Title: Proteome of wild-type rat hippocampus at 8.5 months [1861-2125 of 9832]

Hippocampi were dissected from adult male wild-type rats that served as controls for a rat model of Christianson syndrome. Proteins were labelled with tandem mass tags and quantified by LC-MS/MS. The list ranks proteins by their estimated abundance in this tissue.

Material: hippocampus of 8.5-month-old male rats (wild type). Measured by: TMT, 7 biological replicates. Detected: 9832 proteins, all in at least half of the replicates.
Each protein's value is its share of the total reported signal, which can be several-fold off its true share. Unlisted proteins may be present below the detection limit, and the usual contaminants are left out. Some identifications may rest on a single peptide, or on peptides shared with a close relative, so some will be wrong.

Usp32: 0.013%; Timm10: 0.013%; Swap70: 0.013%; Septin11: 0.013%; Fech: 0.013%; Dpp7: 0.013%; Slc7a14: 0.013%; Nup93: 0.013%; Sphkap: 0.013%; Mark4: 0.013%; Copg1: 0.013%; Czib: 0.013%.
Setd3: 0.013%; Hint2: 0.013%; Abcf2: 0.013%; Gmpr2: 0.013%; Cdk17: 0.013%; Pir: 0.013%; Tnpo3: 0.013%; Atg7: 0.013%; Cad: 0.013%; Elavl2: 0.013%; Fgb: 0.013%; Cavin1: 0.013%.
Eps15: 0.013%; Rdh14: 0.013%; Frrs1l: 0.013%; Sh3bgrl: 0.013%; Bphl: 0.013%; Prrt3: 0.013%; Cc2d1a: 0.013%; Rpn2: 0.013%; Twf1: 0.013%; Oscp1: 0.013%; Tmed10: 0.013%; Lin7a: 0.013%.
Ilf2: 0.013%; Arfgef1: 0.013%; Akap2: 0.013%; Cdc42ep4: 0.013%; Pdp1: 0.013%; Bckdha: 0.013%; Prrt2: 0.013%; Pdpr: 0.013%; Rpl27a: 0.013%; Lrrc4b: 0.013%; Atp13a1: 0.013%; S100a13: 0.013%.
Nsmf: 0.013%; Cyth3: 0.013%; Mast3: 0.013%; Shmt2: 0.013%; Lnpk: 0.013%; Itga6: 0.013%; Erp44: 0.013%; Tmpo: 0.013%; Chmp4bl1: 0.013%; Nell2: 0.013%; Nlgn3: 0.013%; Dnajb4: 0.013%.
Ephx1: 0.013%; Hnrnph2: 0.013%; Farsa: 0.013%; Kidins220: 0.013%; Asah1: 0.013%; Setd7: 0.013%; Kcnip4: 0.013%; Fkbp3: 0.013%; Rpl9: 0.013%; Cryzl1: 0.013%; Ptges2: 0.013%; Tm9sf2: 0.013%.
Uqcrq: 0.013%; Tpd52: 0.013%; Arhgef9: 0.013%; Top1: 0.013%; Nbas: 0.013%; Nub1: 0.013%; Adprh: 0.013%; Dhx30: 0.013%; Tes: 0.013%; Rab6b: 0.012%; Ppfia4: 0.012%; Cyp7b1: 0.012%.
Palmd: 0.012%; Habp4: 0.012%; Parp1: 0.012%; Abhd12: 0.012%; Nmral1: 0.012%; Rpl34: 0.012%; Rims2: 0.012%; Ggt7: 0.012%; Ankmy2: 0.012%; Slc25a1: 0.012%; Smap1: 0.012%; Hsbp1: 0.012%.
Abhd16a: 0.012%; Vps26a: 0.012%; Fsd1: 0.012%; Pld3: 0.012%; Ubqln1: 0.012%; Fam162a: 0.012%; Ttc1: 0.012%; Dusp3: 0.012%; Ubxn6: 0.012%; Mri1: 0.012%; Ccar1: 0.012%; Pabpc4: 0.012%.
Ylpm1: 0.012%; Acot2: 0.012%; Atrn: 0.012%; Acaa2: 0.012%; Ufd1: 0.012%; Kif5a: 0.012%; Zyx: 0.012%; Sub1: 0.012%; Gpt: 0.012%; Nadk2: 0.012%; Krt8: 0.012%; Acsf3: 0.012%.
Agpat3: 0.012%; Pfkfb2: 0.012%; Eif3f: 0.012%; Sec13: 0.012%; Tmx3: 0.012%; Dynlrb1: 0.012%; Ube4a: 0.012%; Acp1: 0.012%; Set: 0.012%; Rps6ka5: 0.012%; Pgam5: 0.012%; Apex1: 0.012%.
Ddx6: 0.012%; Grid1: 0.012%; Ilk: 0.012%; Abcf1: 0.012%; Nucks1: 0.012%; Mtx2: 0.012%; Pnn: 0.012%; Arl3: 0.012%; Pfdn6: 0.012%; Pak2: 0.012%; Fryl: 0.012%; Acss2: 0.012%.
Apmap: 0.012%; Mt3: 0.012%; Pgrmc2: 0.012%; Eif3h: 0.012%; Ttyh1: 0.012%; Adgrb1: 0.012%; Edc4: 0.012%; Vps16: 0.012%; Aldh1a1: 0.012%; Snap47: 0.012%; Scrn3: 0.012%; Tmod1: 0.012%.
Elavl1: 0.012%; Gys1: 0.012%; Gsta4: 0.012%; Inpp5f: 0.012%; Dmxl1: 0.012%; Ank1: 0.012%; Tmx1: 0.012%; Copg2: 0.012%; Ube2k: 0.012%; Serpina1: 0.012%; Dcps: 0.012%; Ccny: 0.012%.
Pitpnb: 0.012%; Calu: 0.012%; Ro60: 0.012%; Itch: 0.012%; LOC103694865: 0.012%; Cox7b: 0.012%; Dock1: 0.012%; Cst3: 0.012%; Fdps: 0.012%; Osbpl8: 0.012%; Aplp2: 0.012%; Ncoa7: 0.012%.
Nck2: 0.012%; Abi2: 0.012%; Fkbp1a: 0.012%; Fis1: 0.012%; Cpne5: 0.012%; Pcdh9: 0.012%; Sms: 0.012%; Gabra2: 0.012%; Pgm2: 0.012%; Map3k5: 0.012%; Fgf12: 0.012%; Clpp: 0.012%.
Acad8: 0.012%; Wnk2: 0.012%; Cpd: 0.012%; Ube2i: 0.012%; Sec16a: 0.012%; C2cd5: 0.012%; Dock7: 0.012%; Pfdn5: 0.012%; Cul4b: 0.012%; Brsk2: 0.012%; Arl6ip1: 0.012%; Chm: 0.012%.
Wdr13: 0.012%; Myo1b: 0.012%; Timm13: 0.012%; Lgi3: 0.012%; Vps35l: 0.012%; Srr: 0.012%; Bag5: 0.012%; Gnpda1: 0.012%; Fkbp15: 0.012%; Sat2: 0.012%; Arsb: 0.012%; Grm1: 0.012%.
Abca2: 0.012%; Clstn1: 0.012%; Kifap3: 0.012%; Mtx3: 0.012%; Nup155: 0.012%; Eci1: 0.012%; Qki: 0.012%; Strn3: 0.012%; Agmat: 0.012%; Psmb4: 0.012%; Plcxd3: 0.012%; Nploc4: 0.012%.
Trnt1: 0.011%; Nqo1: 0.011%; Slc25a10: 0.011%; Rbp1: 0.011%; Niban2: 0.011%; Nutf2: 0.011%; Mlc1: 0.011%; Tiam1: 0.011%; Ccsap: 0.011%; Ston2: 0.011%; Thnsl1: 0.011%; Chmp1b2: 0.011%.
Eloc: 0.011%; Actr1b: 0.011%; Nudt9: 0.011%; Dnajb11: 0.011%; Timm50: 0.011%; Comt: 0.011%; Tcerg1: 0.011%; C4: 0.011%; Nup205: 0.011%; Rps24: 0.011%; Gabrg2: 0.011%; Iscu: 0.011%.
Rbbp7: 0.011%; Chmp1a: 0.011%; Smarca2: 0.011%; Pcp4: 0.011%; Tmem35a: 0.011%; Scarb2: 0.011%; Brinp1: 0.011%; Trappc3: 0.011%; Srsf7: 0.011%; Jup: 0.011%; Heatr5b: 0.011%; Hsdl1: 0.011%.
Psmb6: 0.011%.